# MGAL_10B041021 Profilin in Mytilus galloprovincialis [A0A8B6FT25]

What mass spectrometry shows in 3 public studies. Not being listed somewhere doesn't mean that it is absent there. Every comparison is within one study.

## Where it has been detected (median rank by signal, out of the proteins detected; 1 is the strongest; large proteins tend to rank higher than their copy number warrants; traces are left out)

- hemocytes: #34 of 1100 (1 study)
- gill: #96 of 3600 (1 study)
- oocytes: #310 of 2700 (1 study)